**Chlorocebus sabaeus INTS7, Integrator complex subunit 7 [A0A0D9RS77]**

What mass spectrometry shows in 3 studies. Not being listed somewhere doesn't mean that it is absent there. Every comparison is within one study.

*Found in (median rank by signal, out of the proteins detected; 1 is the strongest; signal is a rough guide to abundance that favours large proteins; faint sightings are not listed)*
  Vero E6 cells (Chlorocebus sabaeus with Severe acute respiratory syndrome coronavirus 2): #2300 of 5300 (2 studies, 1300 to 3300)
  Vero E6 cells: #3100 of 6100 (1 study)
  COS-7 cells: #3800 of 7900 (1 study)